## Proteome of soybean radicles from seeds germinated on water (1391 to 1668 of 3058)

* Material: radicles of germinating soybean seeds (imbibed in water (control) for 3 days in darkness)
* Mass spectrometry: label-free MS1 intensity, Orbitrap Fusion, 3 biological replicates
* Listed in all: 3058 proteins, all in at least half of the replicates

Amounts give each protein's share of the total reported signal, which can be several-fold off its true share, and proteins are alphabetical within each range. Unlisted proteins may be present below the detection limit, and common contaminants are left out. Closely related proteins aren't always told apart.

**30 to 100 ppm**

| gene or accession | protein |
| --- | --- |
| ALDH2B5 | aldehyde dehydrogenase (NAD(+)) |
| C4H | Cinnamate-4-hydroxylase |
| C6SVA6 | 60S ribosomal protein L44 |
| C6SVE5 | Proteasome subunit beta |
| C6SWM6 | Signal peptidase complex subunit 3 |
| C6SZZ1 | Translocon-associated protein subunit beta |
| C6T1F3 | F1F0-ATPase inhibitor protein |
| C6T2W1 | Uncharacterized protein |
| C6T3W7 | Glutathione peroxidase |
| C6T498 | GOLD domain-containing protein |
| C6T5K7 | Uncharacterized protein |
| C6T795 | GDP-L-fucose synthase |
| C6T7R6 | S-methyl-5-thioribose kinase |
| C6T8H0 | glyoxylate reductase (NADP(+)) |
| C6T907 | GRAM domain-containing protein |
| C6T9H0 | Mevalonate kinase |
| C6TAE9 | ATP phosphoribosyltransferase |
| C6TAQ5 | Peroxidase |
| C6TBT7 | Small nuclear ribonucleoprotein Sm D1 |
| C6TED4 | Ras-related protein RHN1 |
| C6TF76 | RW1-like protein |
| C6THT7 | RRM domain-containing protein |
| C6THW6 | Uncharacterized protein |
| C6TIH7 | Glyoxylate/succinic semialdehyde reductase 1 |
| C6TJM2 | RmlD-like substrate binding domain-containing protein |
| C6TM81 | procollagen-proline 4-dioxygenase |
| C6TMC5 | Outer envelope pore protein 24, chloroplastic |
| C6TML0 | Protein MEMO1 |
| C6TNN5 | Peptidase metallopeptidase domain-containing protein |
| C6TNZ1 | EXPERA domain-containing protein |
| CYN | Cyanate hydratase |
| DHPS1 | 4-hydroxy-tetrahydrodipicolinate synthase |
| GASA14 | Gibberellin-regulated protein 14 |
| Glyma17g08030 | eIFiso4G-1a |
| GLYMA_01G106800 | SHSP domain-containing protein |
| GLYMA_01G177700 | Xaa-Pro aminopeptidase |
| GLYMA_01G225200 | Long-chain-fatty-acid--CoA ligase |
| GLYMA_02G073600 | Uncharacterized protein |
| GLYMA_02G156800 | Legume lectin domain-containing protein |
| GLYMA_02G307500 | Uncharacterized protein |
| GLYMA_03G120900 | NAC-A/B domain-containing protein |
| GLYMA_04G054400 | SHSP domain-containing protein |
| GLYMA_04G080700 | Aspartate aminotransferase |
| GLYMA_04G195100 | Translation elongation factor EF1B beta/delta subunit guanine nucleotide exchange domain-containing protein |
| GLYMA_04G245100 | UTP-monosaccharide-1-phosphate uridylyltransferase |
| GLYMA_05G184100 | Large ribosomal subunit protein uL6 N-terminal domain-containing protein |
| GLYMA_06G005100 | Peptidyl-prolyl cis-trans isomerase |
| GLYMA_06G056000 | Uncharacterized protein |
| GLYMA_06G094400 | 14-3-3 protein SGF14j |
| GLYMA_06G195800 | Peptidyl-prolyl cis-trans isomerase |
| GLYMA_06G283900 | Seed biotin-containing protein SBP65 |
| GLYMA_07G028000 | CTLH domain-containing protein |
| GLYMA_07G043600 | SHSP domain-containing protein |
| GLYMA_07G162900 | Allene oxide synthase, chloroplastic-like |
| GLYMA_07G253200 | procollagen-proline 4-dioxygenase |
| GLYMA_08G022300 | Endoglucanase |
| GLYMA_10G151200 | 60S ribosomal protein L22-2 |
| GLYMA_10G205500 | phosphoenolpyruvate carboxylase |
| GLYMA_11G099300 | 50S ribosomal protein L12, chloroplastic |
| GLYMA_12G084100 | NAD-dependent epimerase/dehydratase domain-containing protein |
| GLYMA_12G097500 | Endoplasmic reticulum transmembrane protein |
| GLYMA_12G232000 | ATP synthase subunit alpha |
| GLYMA_13G214600 | Acyl carrier protein |
| GLYMA_13G221100 | Ubiquitin-like domain-containing protein |
| GLYMA_13G261400 | persulfide dioxygenase |
| GLYMA_14G003200 | coproporphyrinogen oxidase |
| GLYMA_14G033400 | RNA helicase |
| GLYMA_14G085800 | Cysteine proteinase |
| GLYMA_14G103800 | ER membrane protein complex subunit 4 |
| GLYMA_15G168700 | Glutaredoxin domain-containing protein |
| GLYMA_15G170200 | Translation machinery-associated protein 22 |
| GLYMA_16G028900 | 4-hydroxy-tetrahydrodipicolinate reductase |
| GLYMA_16G048100 | Alpha-mannosidase |
| GLYMA_16G153900 | Superoxide dismutase |
| GLYMA_16G206200 | Uncharacterized protein |
| GLYMA_17G254900 | Cysteine proteinase |
| GLYMA_18G041100 | Glutamine synthetase |
| GLYMA_18G286200 | Beta-hexosaminidase |
| GLYMA_19G071700 | Uncharacterized protein |
| GLYMA_20G095000 | Phosphoacetylglucosamine mutase |
| GLYMA_20G189500 | Dihydrolipoamide acetyltransferase component of pyruvate dehydrogenase complex |
| GSTU12 | Glutathione S-transferase GST 13 |
| HrBP1 | Harpin binding protein 1 |
| LOC100137078 | Uncharacterized protein |
| LOC100305749 | Thioredoxin domain-containing protein |
| LOC100305759 | Prefoldin subunit 3 |
| LOC100305867 | Bet v I/Major latex protein domain-containing protein |
| LOC100305912 | 60S ribosomal protein L11 |
| LOC100306111 | NADH-ubiquinone oxidoreductase 21kDa subunit N-terminal domain-containing protein |
| LOC100306205 | Mitochondrial ATP synthase g subunit family protein |
| LOC100306438 | Acyl carrier protein |
| LOC100306618 | Macrophage migration inhibitory factor |
| LOC100499877 | Single-stranded DNA binding protein Ssb-like OB fold domain-containing protein |
| LOC100499901 | Ubiquitin-fold modifier-conjugating enzyme 1 |
| LOC100499929 | Cytochrome c domain-containing protein |
| LOC100500006 | C2 domain-containing protein |
| LOC100500139 | CHCH domain-containing protein |
| LOC100500200 | Enoyl reductase (ER) domain-containing protein |
| LOC100500307 | Uncharacterized protein |
| LOC100500562 | Trm112p-like protein |
| LOC100500660 | GRAM domain-containing protein |
| LOC100526960 | Uncharacterized protein |
| LOC100527402 | Fiber protein Fb15 |
| LOC100527501 | Ribosomal protein L19 |
| LOC100527672 | MICOS complex subunit MIC10 |
| LOC100527775 | Uncharacterized protein |
| LOC100527912 | SHSP domain-containing protein |
| LOC100775180 | Citrate synthase |
| LOC100775700 | Fumarylacetoacetase-like C-terminal domain-containing protein |
| LOC100776220 | RRM domain-containing protein |
| LOC100776222 | Uncharacterized protein |
| LOC100776347 | GH18 domain-containing protein |
| LOC100776524 | Calreticulin |
| LOC100776544 | Prolyl endopeptidase |
| LOC100776634 | oligopeptidase A |
| LOC100777628 | RNA helicase |
| LOC100777927 | ATPase inhibitor |
| LOC100777981 | Succinate dehydrogenase subunit 6, mitochondrial |
| LOC100778595 | RRM domain-containing protein |
| LOC100778831 | Isopropylmalate dehydrogenase-like domain-containing protein |
| LOC100779078 | NADP-dependent oxidoreductase domain-containing protein |
| LOC100779122 | Xyloglucan endotransglucosylase/hydrolase |
| LOC100779765 | Cytochrome b5 heme-binding domain-containing protein |
| LOC100780006 | Protein ROOT HAIR DEFECTIVE 3 homolog |
| LOC100780174 | Uncharacterized protein |
| LOC100780329 | Polyadenylate-binding protein |
| LOC100780583 | 26S proteasome non-ATPase regulatory subunit 4 homolog |
| LOC100780824 | Adenylyl cyclase-associated protein |
| LOC100781137 | NADP-dependent oxidoreductase domain-containing protein |
| LOC100781189 | Uncharacterized protein |
| LOC100781710 | phosphoenolpyruvate carboxykinase (ATP) |
| LOC100782110 | Annexin |
| LOC100782279 | Serine/threonine-protein phosphatase |
| LOC100782451 | Casein kinase substrate phosphoprotein PP28 domain-containing protein |
| LOC100782796 | Nucleoid-associated protein |
| LOC100783122 | UBC core domain-containing protein |
| LOC100783161 | Uncharacterized protein |
| LOC100783163 | Polyadenylate-binding protein |
| LOC100783725 | Uncharacterized protein |
| LOC100784442 | Polyadenylate-binding protein |
| LOC100784533 | DUF7733 domain-containing protein |
| LOC100784561 | Peptidase A1 domain-containing protein |
| LOC100785506 | galactinol--sucrose galactosyltransferase |
| LOC100785827 | ATP-dependent Clp protease proteolytic subunit |
| LOC100785942 | WPP domain-containing protein |
| LOC100786139 | LIM zinc-binding domain-containing protein |
| LOC100786888 | T-complex protein 1 subunit delta |
| LOC100787483 | Glycosyltransferase |
| LOC100787558 | Sulfite oxidase |
| LOC100787662 | Uncharacterized protein |
| LOC100787866 | FAS1 domain-containing protein |
| LOC100788172 | indole-3-glycerol-phosphate synthase |
| LOC100788642 | Sec16 Sec23-binding domain-containing protein |
| LOC100788717 | Sucrose synthase |
| LOC100789257 | acetate--CoA ligase |
| LOC100789403 | DUF7798 domain-containing protein |
| LOC100789630 | Kunitz trypsin inhibitor |
| LOC100789856 | TOG domain-containing protein |
| LOC100790275 | AB hydrolase-1 domain-containing protein |
| LOC100790280 | RRM domain-containing protein |
| LOC100790402 | ATP synthase subunit gamma, mitochondrial |
| LOC100790412 | ABC transporter domain-containing protein |
| LOC100790717 | Uncharacterized protein |
| LOC100790913 | Eukaryotic translation initiation factor 3 subunit F |
| LOC100790915 | AAA+ ATPase domain-containing protein |
| LOC100790952 | Succinate--CoA ligase |
| LOC100790990 | ATP synthase subunit O, mitochondrial |
| LOC100791763 | methylcrotonoyl-CoA carboxylase |
| LOC100792317 | 60S ribosomal protein L12 |
| LOC100792384 | Uncharacterized protein |
| LOC100792467 | Uncharacterized protein |
| LOC100793264 | Aconitate hydratase |
| LOC100793964 | Electron transfer flavoprotein subunit alpha |
| LOC100794248 | S-adenosylmethionine synthase |
| LOC100794995 | SEC7 domain-containing protein |
| LOC100795099 | MORF/ORRM1/DAG-like MORF domain-containing protein |
| LOC100796064 | OBG-type G domain-containing protein |
| LOC100796475 | Glutamate decarboxylase |
| LOC100796511 | ER membrane protein complex subunit 10 |
| LOC100797877 | Carbamoyl phosphate synthase arginine-specific large chain, chloroplastic |
| LOC100798222 | DUF3700 domain-containing protein |
| LOC100798407 | Pyruvate dehydrogenase E1 component subunit beta |
| LOC100799053 | PROP1-like PPR domain-containing protein |
| LOC100799161 | PPPDE domain-containing protein |
| LOC100799342 | HMA domain-containing protein |
| LOC100799485 | 60S ribosomal protein L27 |
| LOC100799569 | Uncharacterized protein |
| LOC100799605 | FAS1 domain-containing protein |
| LOC100799701 | DnaJ protein ERDJ3B |
| LOC100799921 | Ketol-acid reductoisomerase |
| LOC100800098 | Cupin type-2 domain-containing protein |
| LOC100800145 | Apoptosis inhibitor 5 |
| LOC100800151 | Protein ROOT HAIR DEFECTIVE 3 homolog |
| LOC100800398 | RRM domain-containing protein |
| LOC100800401 | Heat shock factor binding protein |
| LOC100800535 | Transmembrane 9 superfamily member |
| LOC100801253 | Uncharacterized protein |
| LOC100801376 | Ubiquinone biosynthesis protein |
| LOC100801408 | 40S ribosomal protein S15 |
| LOC100802014 | Ubiquitin carboxyl-terminal hydrolase |
| LOC100802089 | K Homology domain-containing protein |
| LOC100802789 | phosphoglucomutase (alpha-D-glucose-1,6-bisphosphate-dependent) |
| LOC100803124 | Proteasome subunit alpha type |
| LOC100804026 | MPN domain-containing protein |
| LOC100804187 | Nodulin-related protein 1 |
| LOC100804273 | PRA1 family protein |
| LOC100804567 | HTH cro/C1-type domain-containing protein |
| LOC100804815 | Carboxypeptidase |
| LOC100804855 | Uncharacterized protein |
| LOC100804856 | Insulin-degrading enzyme-like 1, peroxisomal |
| LOC100804924 | Protein disulfide-isomerase |
| LOC100805227 | Carboxypeptidase |
| LOC100805921 | DEAD-box ATP-dependent RNA helicase 7 |
| LOC100806432 | DFDF domain-containing protein |
| LOC100806458 | non-reducing end alpha-L-arabinofuranosidase |
| LOC100806580 | Plasma membrane ATPase |
| LOC100806917 | Cytochrome b-c1 complex subunit Rieske, mitochondrial |
| LOC100807088 | DUF642 domain-containing protein |
| LOC100807110 | Proteasome subunit alpha type |
| LOC100807929 | Small nuclear ribonucleoprotein E |
| LOC100807970 | Glucose-6-phosphate 1-epimerase |
| LOC100808049 | Protein FATTY ACID EXPORT 3, chloroplastic |
| LOC100808525 | Uncharacterized protein |
| LOC100808731 | Proteasome subunit alpha type |
| LOC100808737 | DUF538 family protein |
| LOC100809071 | mannitol dehydrogenase |
| LOC100809224 | protein-disulfide reductase |
| LOC100809491 | ABC transporter domain-containing protein |
| LOC100810681 | Methyltransferase |
| LOC100810763 | Methyltransferase |
| LOC100810799 | sterol 14alpha-demethylase |
| LOC100811081 | Malic enzyme |
| LOC100811178 | small monomeric GTPase |
| LOC100811253 | protein disulfide-isomerase |
| LOC100811336 | 40S ribosomal protein S4 |
| LOC100811638 | MIR domain-containing protein |
| LOC100811698 | Signal recognition particle 54 kDa protein |
| LOC100812330 | Alpha-galactosidase |
| LOC100813135 | K Homology domain-containing protein |
| LOC100814149 | Coatomer subunit gamma |
| LOC100814183 | acetylglutamate kinase |
| LOC100814374 | Protein disulfide isomerase family protein |
| LOC100814656 | Fibrillarin |
| LOC100814751 | 20 kDa chaperonin, chloroplastic |
| LOC100814766 | FAS1 domain-containing protein |
| LOC100814875 | Eukaryotic translation initiation factor 5B |
| LOC100814910 | Glucose-1-phosphate adenylyltransferase |
| LOC100815224 | Uncharacterized protein |
| LOC100815229 | D-cysteine desulfhydrase |
| LOC100815639 | Annexin |
| LOC100815884 | Protein RETICULATA-RELATED 3, chloroplastic |
| LOC100816316 | RanBD1 domain-containing protein |
| LOC100816486 | Signal recognition particle subunit SRP68 |
| LOC100816644 | CMP/dCMP-type deaminase domain-containing protein |
| LOC100816686 | Pectinesterase inhibitor domain-containing protein |
| LOC100817144 | Uncharacterized protein |
| LOC100817153 | NADH:ubiquinone oxidoreductase-like 20kDa subunit domain-containing protein |
| LOC100817371 | MPN domain-containing protein |
| LOC100817506 | RNA helicase |
| LOC100817904 | YbaK/aminoacyl-tRNA synthetase-associated domain-containing protein |
| LOC100818815 | Mitochondrial glycoprotein |
| LOC100818900 | C2 domain-containing protein |
| LOC100818986 | DNA/RNA-binding protein Alba-like domain-containing protein |
| LOC100819222 | NADH-cytochrome b5 reductase |
| LOC100819278 | Late embryogenesis abundant protein |
| LOC100819523 | RRM domain-containing protein |
| LOC100819593 | COP9 signalosome complex subunit 4 |
| LOC100819911 | glucan endo-1,3-beta-D-glucosidase |
| LOC100820087 | Uncharacterized protein |
| LOC100820325 | Benzyl alcohol O-benzoyltransferase |
| LOC100820344 | RRM domain-containing protein |
| LOC100820359 | Uncharacterized protein |
| LOC100820540 | Prolyl endopeptidase |
| O49857 | Epoxide hydrolase |
| PIP1-8 | Aquaporin PIP1-8 |
| Q0PPS3 | Profilin |
| Q944T1 | Inosine-5'-monophosphate dehydrogenase-like protein |
| SG-9 | Glycosyltransferase |